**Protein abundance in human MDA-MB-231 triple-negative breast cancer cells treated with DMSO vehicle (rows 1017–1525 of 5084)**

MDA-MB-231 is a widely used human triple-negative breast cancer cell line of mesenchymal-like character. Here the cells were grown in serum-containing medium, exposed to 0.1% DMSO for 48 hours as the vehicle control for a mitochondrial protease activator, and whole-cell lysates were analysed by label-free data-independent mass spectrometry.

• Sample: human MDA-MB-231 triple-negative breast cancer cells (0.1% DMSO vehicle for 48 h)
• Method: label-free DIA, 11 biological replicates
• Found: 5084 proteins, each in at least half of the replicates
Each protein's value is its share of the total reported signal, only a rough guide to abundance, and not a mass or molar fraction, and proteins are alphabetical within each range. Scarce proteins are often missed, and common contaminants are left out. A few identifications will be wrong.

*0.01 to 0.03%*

| Gene | Protein |
| --- | --- |
| AAAS | Aladin |
| ABCD3 | ATP-binding cassette sub-family D member 3 |
| ABCF1 | ATP-binding cassette sub-family F member 1 |
| ACAA2 | 3-ketoacyl-CoA thiolase, mitochondrial |
| ACO1 | Cytoplasmic aconitate hydratase |
| ACO2 | Aconitate hydratase, mitochondrial |
| ACSL1 | Long-chain-fatty-acid--CoA ligase 1 |
| ACSL4 | Long-chain-fatty-acid--CoA ligase 4 |
| ACTL6A | Actin-like protein 6A |
| ADI1 | Acireductone dioxygenase |
| ADISSP | Adipose-secreted signaling protein |
| ADK | Adenosine kinase |
| ADRM1 | Proteasomal ubiquitin receptor ADRM1 |
| ADSL | Adenylosuccinate lyase |
| AFG3L2 | Mitochondrial inner membrane m-AAA protease component AFG3L2 |
| AHCYL1 | S-adenosylhomocysteine hydrolase-like protein 1 |
| AIFM1 | Apoptosis-inducing factor 1, mitochondrial |
| AIMP1 | Aminoacyl tRNA synthase complex-interacting multifunctional protein 1 |
| AIP | AH receptor-interacting protein |
| AK1 | Adenylate kinase isoenzyme 1 |
| AKR1C3 | Aldo-keto reductase family 1 member C3 |
| AKR7A2 | Aflatoxin B1 aldehyde reductase member 2 |
| ALDH3A2 | Aldehyde dehydrogenase family 3 member A2 |
| ALDH7A1 | Alpha-aminoadipic semialdehyde dehydrogenase |
| ALDOC | Fructose-bisphosphate aldolase C |
| AMPD2 | AMP deaminase 2 |
| ANXA7 | Annexin A7 |
| AP1B1 | AP-1 complex subunit beta-1 |
| AP1G1 | AP-1 complex subunit gamma-1 |
| AP1S1 | AP-1 complex subunit sigma-1A |
| AP2A2 | AP-2 complex subunit alpha-2 |
| AP3B1 | AP-3 complex subunit beta-1 |
| ARHGAP18 | Rho GTPase-activating protein 18 |
| ARHGEF1 | Rho guanine nucleotide exchange factor 1 |
| ARHGEF2 | Rho guanine nucleotide exchange factor 2 |
| ARL1 | ADP-ribosylation factor-like protein 1 |
| ASS1 | Argininosuccinate synthase |
| ATL3 | Atlastin-3 |
| ATP13A1 | Endoplasmic reticulum transmembrane helix translocase |
| ATP2B4 | Plasma membrane calcium-transporting ATPase 4 |
| ATP5F1D | ATP synthase F(1) complex subunit delta, mitochondrial |
| ATP5PD | ATP synthase peripheral stalk subunit d, mitochondrial |
| ATP6AP2 | Renin receptor |
| ATP6V1B2 | V-type proton ATPase subunit B, brain isoform |
| ATXN10 | Ataxin-10 |
| BAG2 | BAG family molecular chaperone regulator 2 |
| BAG6 | Large proline-rich protein BAG6 |
| BAX | Apoptosis regulator BAX |
| BCAT1 | Branched-chain-amino-acid aminotransferase, cytosolic |
| BCAT2 | Branched-chain-amino-acid aminotransferase, mitochondrial |
| BCLAF1 | Bcl-2-associated transcription factor 1 |
| BLMH | Bleomycin hydrolase |
| BLVRB | Flavin reductase (NADPH) |
| BOP1 | Ribosome biogenesis protein BOP1 |
| BYSL | Bystin |
| CAB39 | Calcium-binding protein 39 |
| CAMK2D | Calcium/calmodulin-dependent protein kinase type II subunit delta |
| CAPNS1 | Calpain small subunit 1 |
| CARM1 | Histone-arginine methyltransferase CARM1 |
| CARS2 | Probable cysteine--tRNA ligase, mitochondrial |
| CASP3 | Caspase-3 |
| CAT | Catalase |
| CAVIN3 | Caveolae-associated protein 3 |
| CCAR1 | Cell division cycle and apoptosis regulator protein 1 |
| CCDC124 | Coiled-coil domain-containing protein 124 |
| CD109 | CD109 antigen |
| CD2AP | CD2-associated protein |
| CD63 | CD63 antigen |
| CD81 | CD81 antigen |
| CDC37 | Hsp90 co-chaperone Cdc37 |
| CDCP1 | CUB domain-containing protein 1 |
| CDK11B/CDK11A | Cyclin-dependent kinase 11B |
| CDK4 | Cyclin-dependent kinase 4 |
| CDV3 | Protein CDV3 homolog |
| CEBPZ | CCAAT/enhancer-binding protein zeta |
| CHCHD2 | Coiled-coil-helix-coiled-coil-helix domain-containing protein 2 |
| CHCHD3 | MICOS complex subunit MIC19 |
| CHD4 | Chromodomain-helicase-DNA-binding protein 4 |
| CIAPIN1 | Anamorsin |
| CKAP5 | Cytoskeleton-associated protein 5 |
| CLNS1A | Methylosome subunit pICln |
| CLUH | Clustered mitochondria protein homolog |
| CNOT1 | CCR4-NOT transcription complex subunit 1 |
| CNTNAP1 | Contactin-associated protein 1 |
| COL6A3 | Collagen alpha-3(VI) chain |
| COPB1 | Coatomer subunit beta |
| COPG1 | Coatomer subunit gamma-1 |
| COPG2 | Coatomer subunit gamma-2 |
| COPS2 | COP9 signalosome complex subunit 2 |
| COPS6 | COP9 signalosome complex subunit 6 |
| COPS8 | COP9 signalosome complex subunit 8 |
| COX6B1 | Cytochrome c oxidase subunit 6B1 |
| COX6C | Cytochrome c oxidase subunit 6C |
| CPNE1 | Copine-1 |
| CRK | Adapter molecule crk |
| CRKL | Crk-like protein |
| CSNK2B | Casein kinase II subunit beta |
| CSTF2 | Cleavage stimulation factor subunit 2 |
| CSTF3 | Cleavage stimulation factor subunit 3 |
| CTPS2 | CTP synthase 2 |
| CYP51A1 | Lanosterol 14-alpha demethylase |
| DAD1 | Dolichyl-diphosphooligosaccharide--protein glycosyltransferase subunit DAD1 |
| DARS2 | Aspartate--tRNA ligase, mitochondrial |
| DBNL | Drebrin-like protein |
| DCTN2 | Dynactin subunit 2 |
| DDX18 | ATP-dependent RNA helicase DDX18 |
| DDX27 | Probable ATP-dependent RNA helicase DDX27 |
| DDX42 | ATP-dependent RNA helicase DDX42 |
| DDX47 | Probable ATP-dependent RNA helicase DDX47 |
| DECR1 | 2,4-dienoyl-CoA reductase [(3E)-enoyl-CoA-producing], mitochondrial |
| DHX29 | ATP-dependent RNA helicase DHX29 |
| DHX30 | ATP-dependent RNA helicase DHX30 |
| DHX8 | ATP-dependent RNA helicase DHX8 |
| DIAPH1 | Protein diaphanous homolog 1 |
| DIS3 | Exosome complex exonuclease RRP44 |
| DKC1 | H/ACA ribonucleoprotein complex subunit DKC1 |
| DLD | Dihydrolipoyl dehydrogenase, mitochondrial |
| DLST | Dihydrolipoyllysine-residue succinyltransferase component of 2-oxoglutarate dehydrogenase complex, mitochondrial |
| DNAJA3 | DnaJ homolog subfamily A member 3, mitochondrial |
| DNAJC3 | DnaJ homolog subfamily C member 3 |
| DNM1L | Dynamin-1-like protein |
| DUSP3 | Dual specificity protein phosphatase 3 |
| DYNC1LI2 | Cytoplasmic dynein 1 light intermediate chain 2 |
| DYNLRB1 | Dynein light chain roadblock-type 1 |
| ECHDC1 | Ethylmalonyl-CoA decarboxylase |
| ECI1 | Enoyl-CoA delta isomerase 1, mitochondrial |
| EEA1 | Early endosome antigen 1 |
| EEF1A2 | Elongation factor 1-alpha 2 |
| EEF1E1 | Eukaryotic translation elongation factor 1 epsilon-1 |
| EFHD2 | EF-hand domain-containing protein D2 |
| EGFR | Epidermal growth factor receptor |
| EHD1 | EH domain-containing protein 1 |
| EIF2B3 | Translation initiation factor eIF2B subunit gamma |
| EIF2B4 | Translation initiation factor eIF2B subunit delta |
| EIF2S2 | Eukaryotic translation initiation factor 2 subunit 2 |
| EIF3J | Eukaryotic translation initiation factor 3 subunit J |
| EIF3K | Eukaryotic translation initiation factor 3 subunit K |
| EIF4A2 | Eukaryotic initiation factor 4A-II |
| ELAC2 | Zinc phosphodiesterase ELAC protein 2 |
| EMC1 | ER membrane protein complex subunit 1 |
| EMC7 | Endoplasmic reticulum membrane protein complex subunit 7 |
| ENAH | Protein enabled homolog |
| EPHA2 | Ephrin type-A receptor 2 |
| ERAP1 | Endoplasmic reticulum aminopeptidase 1 |
| ERGIC1 | Endoplasmic reticulum-Golgi intermediate compartment protein 1 |
| ERLIN2 | Erlin-2 |
| ERP44 | Endoplasmic reticulum resident protein 44 |
| ESYT2 | Extended synaptotagmin-2 |
| EXOSC10 | Exosome complex component 10 |
| EXOSC2 | Exosome complex component RRP4 |
| FAF1 | FAS-associated factor 1 |
| FAH | Fumarylacetoacetase |
| FAM120A | Constitutive coactivator of PPAR-gamma-like protein 1 |
| FAR1 | Fatty acyl-CoA reductase 1 |
| FDXR | NADPH:adrenodoxin oxidoreductase, mitochondrial |
| FERMT2 | Fermitin family homolog 2 |
| FKBP3 | Peptidyl-prolyl cis-trans isomerase FKBP3 |
| FN1 | Fibronectin |
| FOXK1 | Forkhead box protein K1 |
| GALE | UDP-glucose 4-epimerase |
| GALK1 | Galactokinase |
| GAPVD1 | GTPase-activating protein and VPS9 domain-containing protein 1 |
| GCDH | Glutaryl-CoA dehydrogenase, mitochondrial |
| GCLM | Glutamate--cysteine ligase regulatory subunit |
| GDI1 | Rab GDP dissociation inhibitor alpha |
| GFM2 | Ribosome-releasing factor 2, mitochondrial |
| GGH | Gamma-glutamyl hydrolase |
| GLG1 | Golgi apparatus protein 1 |
| GLOD4 | Glyoxalase domain-containing protein 4 |
| GNA11 | Guanine nucleotide-binding protein subunit alpha-11 |
| GNL3 | Guanine nucleotide-binding protein-like 3 |
| GNPDA1 | Glucosamine-6-phosphate deaminase 1 |
| GPS1 | COP9 signalosome complex subunit 1 |
| GRSF1 | G-rich sequence factor 1 |
| GSPT1 | Eukaryotic peptide chain release factor GTP-binding subunit ERF3A |
| GSR | Glutathione reductase, mitochondrial |
| GSTK1 | Glutathione S-transferase kappa 1 |
| GTF2H2/GTF2H2C | General transcription factor IIH subunit 2 |
| GTF2I | General transcription factor II-I |
| GTF3C2 | General transcription factor 3C polypeptide 2 |
| GTPBP4 | GTP-binding protein 4 |
| GYG1 | Glycogenin-1 |
| HADH | Hydroxyacyl-coenzyme A dehydrogenase, mitochondrial |
| HAT1 | Histone acetyltransferase type B catalytic subunit |
| HDAC2 | Histone deacetylase 2 |
| HDGFL2 | Hepatoma-derived growth factor-related protein 2 |
| HDHD5 | Haloacid dehalogenase-like hydrolase domain-containing 5 |
| HEATR1 | HEAT repeat-containing protein 1 |
| HEXA | Beta-hexosaminidase subunit alpha |
| HEXB | Beta-hexosaminidase subunit beta |
| HGS | Hepatocyte growth factor-regulated tyrosine kinase substrate |
| HIBADH | 3-hydroxyisobutyrate dehydrogenase, mitochondrial |
| HINT1 | Adenosine 5'-monophosphoramidase HINT1 |
| HM13 | Signal peptide peptidase |
| HMBS | Porphobilinogen deaminase |
| HNRNPH2 | Heterogeneous nuclear ribonucleoprotein H2 |
| HNRNPLL | Heterogeneous nuclear ribonucleoprotein L-like |
| HNRNPUL1 | Heterogeneous nuclear ribonucleoprotein U-like protein 1 |
| HPCAL1 | Hippocalcin-like protein 1 |
| HSD17B12 | Very-long-chain 3-oxoacyl-CoA reductase |
| HSDL2 | Hydroxysteroid dehydrogenase-like protein 2 |
| HSPB8 | Heat shock protein beta-8 |
| HSPBP1 | Hsp70-binding protein 1 |
| ICAM1 | Intercellular adhesion molecule 1 |
| IDH1 | Isocitrate dehydrogenase [NADP] cytoplasmic |
| IDH2 | Isocitrate dehydrogenase [NADP], mitochondrial |
| IDH3G | Isocitrate dehydrogenase [NAD] subunit gamma, mitochondrial |
| IFI16 | Gamma-interferon-inducible protein 16 |
| IK | Protein Red |
| IKBIP | Inhibitor of nuclear factor kappa-B kinase-interacting protein |
| IL18 | Interleukin-18 |
| ILK | Scaffold protein ILK |
| IMPA1 | Inositol monophosphatase 1 |
| IPO4 | Importin-4 |
| IPO9 | Importin-9 |
| IRF2BP2 | Interferon regulatory factor 2-binding protein 2 |
| IRF2BPL | Probable E3 ubiquitin-protein ligase IRF2BPL |
| IRX2 | Iroquois-class homeodomain protein IRX-2 |
| ITGAV | Integrin alpha-V |
| ITGB4 | Integrin beta-4 |
| ITPA | Inosine triphosphate pyrophosphatase |
| KATNAL2 | Katanin p60 ATPase-containing subunit A-like 2 |
| KATNBL1 | KATNB1-like protein 1 |
| KIF2A | Kinesin-like protein KIF2A |
| KPNA2 | Importin subunit alpha-1 |
| KRR1 | KRR1 small subunit processome component homolog |
| LAMB1 | Laminin subunit beta-1 |
| LEMD2 | LEM domain-containing protein 2 |
| LIMA1 | LIM domain and actin-binding protein 1 |
| LIMS1 | LIM and senescent cell antigen-like-containing domain protein 1 |
| LRBA | Lipopolysaccharide-responsive and beige-like anchor protein |
| LSM7 | U6 snRNA-associated Sm-like protein LSm7 |
| LSM8 | U6 snRNA-associated Sm-like protein LSm8 |
| LSS | Lanosterol synthase |
| MAGED2 | Melanoma-associated antigen D2 |
| MAGOHB | Protein mago nashi homolog 2 |
| MAIP1 | m-AAA protease-interacting protein 1, mitochondrial |
| MARCKSL1 | MARCKS-related protein |
| MCCC2 | Methylcrotonoyl-CoA carboxylase beta chain, mitochondrial |
| MCM4 | DNA replication licensing factor MCM4 |
| MCTS1 | Malignant T-cell-amplified sequence 1 |
| MEMO1 | Protein MEMO1 |
| MESD | LRP chaperone MESD |
| MGST2 | Microsomal glutathione S-transferase 2 |
| MMS19 | MMS19 nucleotide excision repair protein homolog |
| MOB1A | MOB kinase activator 1A |
| MPST | 3-mercaptopyruvate sulfurtransferase |
| MRC2 | C-type mannose receptor 2 |
| MRPL11 | Large ribosomal subunit protein uL11m |
| MRPL17 | Large ribosomal subunit protein bL17m |
| MRPL24 | Large ribosomal subunit protein uL24m |
| MRPL38 | Large ribosomal subunit protein mL38 |
| MRPL41 | Large ribosomal subunit protein mL41 |
| MRPL43 | Large ribosomal subunit protein mL43 |
| MRPS16 | Small ribosomal subunit protein bS16m |
| MRPS28 | Small ribosomal subunit protein bS1m |
| MRPS34 | Small ribosomal subunit protein mS34 |
| MTA1 | Metastasis-associated protein MTA1 |
| MTDH | Protein LYRIC |
| MTHFD2 | Bifunctional methylenetetrahydrofolate dehydrogenase/cyclohydrolase, mitochondrial |
| MYADM | Myeloid-associated differentiation marker |
| MYBBP1A | Myb-binding protein 1A |
| MYH10 | Myosin-10 |
| NAXE | NAD(P)H-hydrate epimerase |
| NCAPD2 | Condensin complex subunit 1 |
| NCEH1 | Neutral cholesterol ester hydrolase 1 |
| NCSTN | Nicastrin |
| NDUFA10 | NADH dehydrogenase [ubiquinone] 1 alpha subcomplex subunit 10, mitochondrial |
| NDUFA13 | NADH dehydrogenase [ubiquinone] 1 alpha subcomplex subunit 13 |
| NDUFA2 | NADH dehydrogenase [ubiquinone] 1 alpha subcomplex subunit 2 |
| NDUFA8 | NADH dehydrogenase [ubiquinone] 1 alpha subcomplex subunit 8 |
| NDUFA9 | NADH dehydrogenase [ubiquinone] 1 alpha subcomplex subunit 9, mitochondrial |
| NDUFB10 | NADH dehydrogenase [ubiquinone] 1 beta subcomplex subunit 10 |
| NDUFB4 | NADH dehydrogenase [ubiquinone] 1 beta subcomplex subunit 4 |
| NDUFS1 | NADH-ubiquinone oxidoreductase 75 kDa subunit, mitochondrial |
| NDUFS2 | NADH dehydrogenase [ubiquinone] iron-sulfur protein 2, mitochondrial |
| NDUFS5 | NADH dehydrogenase [ubiquinone] iron-sulfur protein 5 |
| NDUFS7 | NADH dehydrogenase [ubiquinone] iron-sulfur protein 7, mitochondrial |
| NDUFV1 | NADH dehydrogenase [ubiquinone] flavoprotein 1, mitochondrial |
| NDUFV2 | NADH dehydrogenase [ubiquinone] flavoprotein 2, mitochondrial |
| NIBAN2 | Protein Niban 2 |
| NLN | Neurolysin, mitochondrial |
| NMT1 | Glycylpeptide N-tetradecanoyltransferase 1 |
| NOB1 | RNA-binding protein NOB1 |
| NOC2L | Nucleolar complex protein 2 homolog |
| NOL11 | Nucleolar protein 11 |
| NOMO2 | BOS complex subunit NOMO2 |
| NOP2 | 28S rRNA (cytosine(4447)-C(5))-methyltransferase |
| NPTN | Neuroplastin |
| NRDC | Nardilysin |
| NSFL1C | NSFL1 cofactor p47 |
| NT5E | 5'-nucleotidase |
| NTPCR | Cancer-related nucleoside-triphosphatase |
| NUP107 | Nuclear pore complex protein Nup107 |
| NUP155 | Nuclear pore complex protein Nup155 |
| NUP50 | Nuclear pore complex protein Nup50 |
| NUP54 | Nucleoporin p54 |
| NUP85 | Nuclear pore complex protein Nup85 |
| NUP98 | Nuclear pore complex protein Nup98-Nup96 |
| NUTF2 | Nuclear transport factor 2 |
| OCIAD1 | OCIA domain-containing protein 1 |
| OPA1 | Dynamin-like GTPase OPA1, mitochondrial |
| OXCT1 | Succinyl-CoA:3-ketoacid coenzyme A transferase 1, mitochondrial |
| P4HA1 | Prolyl 4-hydroxylase subunit alpha-1 |
| P4HA2 | Prolyl 4-hydroxylase subunit alpha-2 |
| PAFAH1B1 | Platelet-activating factor acetylhydrolase IB subunit beta |
| PAK2 | Serine/threonine-protein kinase PAK 2 |
| PALM2AKAP2 | PALM2-AKAP2 fusion protein |
| PCYOX1 | Prenylcysteine oxidase 1 |
| PDCD11 | Protein RRP5 homolog |
| PDF | Peptide deformylase, mitochondrial |
| PDLIM5 | PDZ and LIM domain protein 5 |
| PELP1 | Proline-, glutamic acid- and leucine-rich protein 1 |
| PFDN2 | Prefoldin subunit 2 |
| PFKM | ATP-dependent 6-phosphofructokinase, muscle type |
| PGM2 | Phosphopentomutase |
| PGM3 | Phosphoacetylglucosamine mutase |
| PGP | Glycerol-3-phosphate phosphatase |
| PGRMC2 | Membrane-associated progesterone receptor component 2 |
| PHF5A | PHD finger-like domain-containing protein 5A |
| PICALM | Phosphatidylinositol-binding clathrin assembly protein |
| PITPNB | Phosphatidylinositol transfer protein beta isoform |
| PLBD2 | Putative phospholipase B-like 2 |
| PLD3 | 5'-3' exonuclease PLD3 |
| PLOD2 | Procollagen-lysine,2-oxoglutarate 5-dioxygenase 2 |
| PML | Protein PML |
| PNPT1 | Polyribonucleotide nucleotidyltransferase 1, mitochondrial |
| POFUT1 | GDP-fucose protein O-fucosyltransferase 1 |
| POLDIP2 | Polymerase delta-interacting protein 2 |
| POLDIP3 | Polymerase delta-interacting protein 3 |
| POLR1B | DNA-directed RNA polymerase I subunit RPA2 |
| POLR1C | DNA-directed RNA polymerases I and III subunit RPAC1 |
| POLR2E | DNA-directed RNA polymerases I, II, and III subunit RPABC1 |
| PPA2 | Inorganic pyrophosphatase 2, mitochondrial |
| PPIL1 | Peptidyl-prolyl cis-trans isomerase-like 1 |
| PPME1 | Protein phosphatase methylesterase 1 |
| PPP1R7 | Protein phosphatase 1 regulatory subunit 7 |
| PPP2R2A | Serine/threonine-protein phosphatase 2A 55 kDa regulatory subunit B alpha isoform |
| PPP2R5D | Serine/threonine-protein phosphatase 2A 56 kDa regulatory subunit delta isoform |
| PPP3CA | Protein phosphatase 3 catalytic subunit alpha |
| PPP3CB | Serine/threonine-protein phosphatase 2B catalytic subunit beta isoform |
| PPP5C | Serine/threonine-protein phosphatase 5 |
| PPT1 | Palmitoyl-protein thioesterase 1 |
| PQBP1 | Polyglutamine-binding protein 1 |
| PREP | Prolyl endopeptidase |
| PRKACA | cAMP-dependent protein kinase catalytic subunit alpha |
| PRNP | Major prion protein |
| PRPF19 | Pre-mRNA-processing factor 19 |
| PRPF31 | U4/U6 small nuclear ribonucleoprotein Prp31 |
| PRRC1 | Protein PRRC1 |
| PSMB3 | Proteasome subunit beta type-3 |
| PSMB8 | Proteasome subunit beta type-8 |
| PSMB9 | Proteasome subunit beta type-9 |
| PSMC3 | 26S proteasome regulatory subunit 6A |
| PSMD7 | 26S proteasome non-ATPase regulatory subunit 7 |
| PSMD9 | 26S proteasome non-ATPase regulatory subunit 9 |
| PTBP2 | Polypyrimidine tract-binding protein 2 |
| PTGFRN | Prostaglandin F2 receptor negative regulator |
| PTK7 | Inactive tyrosine-protein kinase 7 |
| PTMS | Parathymosin |
| PTPN1 | Tyrosine-protein phosphatase non-receptor type 1 |
| PUF60 | Poly(U)-binding-splicing factor PUF60 |
| PUS7 | Pseudouridylate synthase 7 homolog |
| PVR | Poliovirus receptor |
| PWP1 | Periodic tryptophan protein 1 homolog |
| PWP2 | Periodic tryptophan protein 2 homolog |
| PYCR2 | Pyrroline-5-carboxylate reductase 2 |
| QKI | KH domain-containing RNA-binding protein QKI |
| RAB10 | Ras-related protein Rab-10 |
| RAB11FIP1 | Rab11 family-interacting protein 1 |
| RAB14 | Ras-related protein Rab-14 |
| RAB3D | Ras-related protein Rab-3D |
| RALA | Ras-related protein Ral-A |
| RANBP2 | E3 SUMO-protein ligase RanBP2 |
| RAPH1 | Ras-associated and pleckstrin homology domains-containing protein 1 |
| RASA1 | Ras GTPase-activating protein 1 |
| RBM12 | RNA-binding protein 12 |
| RBM26 | RNA-binding protein 26 |
| RBM28 | RNA-binding protein 28 |
| RBM39 | RNA-binding protein 39 |
| RCN3 | Reticulocalbin-3 |
| RECQL | ATP-dependent DNA helicase Q1 |
| RER1 | Protein RER1 |
| RFC2 | Replication factor C subunit 2 |
| RFC4 | Replication factor C subunit 4 |
| RFT1 | Man(5)GlcNAc(2)-PP-dolichol translocation protein RFT1 |
| RIN1 | Ras and Rab interactor 1 |
| RPA1 | Replication protein A 70 kDa DNA-binding subunit |
| RPA3 | Replication protein A 14 kDa subunit |
| RPIA | Ribose-5-phosphate isomerase |
| RPL29 | Large ribosomal subunit protein eL29 |
| RPL32 | Large ribosomal subunit protein eL32 |
| RPL36A | Large ribosomal subunit protein eL42 |
| RPL39/RPL39P5 | Large ribosomal subunit protein eL39 |
| RPS24 | Small ribosomal subunit protein eS24 |
| RPS27 | Small ribosomal subunit protein eS27 |
| RRAS | Ras-related protein R-Ras |
| RRM1 | Ribonucleoside-diphosphate reductase large subunit |
| RRP12 | RRP12-like protein |
| RSU1 | Ras suppressor protein 1 |
| S100A13 | Protein S100-A13 |
| SACM1L | Phosphatidylinositol-3-phosphatase SAC1 |
| SAE1 | SUMO-activating enzyme subunit 1 |
| SBDS | Ribosome maturation protein SBDS |
| SCARB1 | Scavenger receptor class B member 1 |
| SCD | Stearoyl-CoA desaturase |
| SCRN1 | Secernin-1 |
| SEC24C | Protein transport protein Sec24C |
| SEC24D | Protein transport protein Sec24D |
| SEC63 | Translocation protein SEC63 homolog |
| SEPTIN2 | Septin-2 |
| SEPTIN7 | Septin-7 |
| SERPINB5 | Serpin B5 |
| SF1 | Splicing factor 1 |
| SF3A3 | Splicing factor 3A subunit 3 |
| SGTA | Small glutamine-rich tetratricopeptide repeat-containing protein alpha |
| SH2D4A | SH2 domain-containing protein 4A |
| SH3GLB1 | Endophilin-B1 |
| SLC16A3 | Monocarboxylate transporter 4 |
| SLC7A11 | Cystine/glutamate transporter |
| SMARCA4 | SWI/SNF-related matrix-associated actin-dependent regulator of chromatin subfamily A member 4 |
| SMARCD2 | SWI/SNF-related matrix-associated actin-dependent regulator of chromatin subfamily D member 2 |
| SMC1A | Structural maintenance of chromosomes protein 1A |
| SMC3 | Structural maintenance of chromosomes protein 3 |
| SMPD4 | Sphingomyelin phosphodiesterase 4 |
| SMS | Spermine synthase |
| SMU1 | WD40 repeat-containing protein SMU1 |
| SNTB2 | Beta-2-syntrophin |
| SNX2 | Sorting nexin-2 |
| SNX9 | Sorting nexin-9 |
| SORD | Sorbitol dehydrogenase |
| SPARC | SPARC |
| SRP54 | Signal recognition particle subunit SRP54 |
| SRP68 | Signal recognition particle subunit SRP68 |
| SRP72 | Signal recognition particle subunit SRP72 |
| STAT1 | Signal transducer and activator of transcription 1-alpha/beta |
| STAU1 | Double-stranded RNA-binding protein Staufen homolog 1 |
| STUB1 | E3 ubiquitin-protein ligase CHIP |
| SUCLA2 | Succinate--CoA ligase [ADP-forming] subunit beta, mitochondrial |
| SUCLG1 | Succinate--CoA ligase [ADP/GDP-forming] subunit alpha, mitochondrial |
| SUCLG2 | Succinate--CoA ligase [GDP-forming] subunit beta, mitochondrial |
| SUPT6H | Transcription elongation factor SPT6 |
| SYNGR2 | Synaptogyrin-2 |
| SYNJ2 | Synaptojanin-2 |
| TBCA | Tubulin-specific chaperone A |
| TBCE | Tubulin-specific chaperone E |
| TBL3 | Transducin beta-like protein 3 |
| TCEA1 | Transcription elongation factor A protein 1 |
| TFG | Protein TFG |
| TGM2 | Protein-glutamine gamma-glutamyltransferase 2 |
| THAP11 | THAP domain-containing protein 11 |
| THOP1 | Thimet oligopeptidase |
| TIMM44 | Mitochondrial import inner membrane translocase subunit TIM44 |
| TIMM50 | Mitochondrial import inner membrane translocase subunit TIM50 |
| TIMP3 | Metalloproteinase inhibitor 3 |
| TMCO1 | Calcium load-activated calcium channel |
| TMED7 | Transmembrane emp24 domain-containing protein 7 |
| TMEM43 | Transmembrane protein 43 |
| TMOD3 | Tropomodulin-3 |
| TNKS1BP1 | 182 kDa tankyrase-1-binding protein |
| TOMM20 | Mitochondrial import receptor subunit TOM20 homolog |
| TOMM34 | Mitochondrial import receptor subunit TOM34 |
| TPM1 | Tropomyosin alpha-1 chain |
| TPM3 | Tropomyosin alpha-3 chain |
| TPP2 | Tripeptidyl-peptidase 2 |
| TRA2A | Transformer-2 protein homolog alpha |
| TRA2B | Transformer-2 protein homolog beta |
| TRAM1 | Translocating chain-associated membrane protein 1 |
| TRIM25 | E3 ubiquitin/ISG15 ligase TRIM25 |
| TRMT112 | Multifunctional methyltransferase subunit TRM112-like protein |
| TTC1 | Tetratricopeptide repeat protein 1 |
| TUBG1 | Tubulin gamma-1 chain |
| TUBGCP2 | Gamma-tubulin complex component 2 |
| TWF2 | Twinfilin-2 |
| U2SURP | U2 snRNP-associated SURP motif-containing protein |
| UBA3 | NEDD8-activating enzyme E1 catalytic subunit |
| UBA6 | Ubiquitin-like modifier-activating enzyme 6 |
| UBAP2L | Ubiquitin-associated protein 2-like |
| UBE2K | Ubiquitin-conjugating enzyme E2 K |
| UBLCP1 | Ubiquitin-like domain-containing CTD phosphatase 1 |
| UBR4 | E3 ubiquitin-protein ligase UBR4 |
| UGP2 | UTP--glucose-1-phosphate uridylyltransferase |
| UMPS | Uridine 5'-monophosphate synthase |
| UQCRB | Cytochrome b-c1 complex subunit 7 |
| USP10 | Ubiquitin carboxyl-terminal hydrolase 10 |
| USP7 | Ubiquitin carboxyl-terminal hydrolase 7 |
| USP9X | Ubiquitin carboxyl-terminal hydrolase 9X |
| UTP18 | U3 small nucleolar RNA-associated protein 18 homolog |
| UTP4 | U3 small nucleolar RNA-associated protein 4 homolog |
| VAPB | Vesicle-associated membrane protein-associated protein B/C |
| VASP | Vasodilator-stimulated phosphoprotein |
| VBP1 | Prefoldin subunit 3 |
| VPS29 | Vacuolar protein sorting-associated protein 29 |
| VPS33A | Vacuolar protein sorting-associated protein 33A |
| VPS36 | Vacuolar protein-sorting-associated protein 36 |
| VPS4A | Vacuolar protein sorting-associated protein 4A |
| VPS4B | Vacuolar protein sorting-associated protein 4B |
| VTA1 | Vacuolar protein sorting-associated protein VTA1 homolog |
| WDR18 | WD repeat-containing protein 18 |
| WDR36 | WD repeat-containing protein 36 |
| WDR82 | WD repeat-containing protein 82 |
| XPO7 | Exportin-7 |
| XPOT | Exportin-T |
| YES1 | Tyrosine-protein kinase Yes |
| ZMPSTE24 | CAAX prenyl protease 1 homolog |
| ZNF207 | BUB3-interacting and GLEBS motif-containing protein ZNF207 |

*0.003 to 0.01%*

| Gene | Name |
| --- | --- |
| ATP5MF | ATP synthase F(0) complex subunit f, mitochondrial |
| TOP2A | DNA topoisomerase 2-alpha |
| ZC3HAV1 | Zinc finger CCCH-type antiviral protein 1 |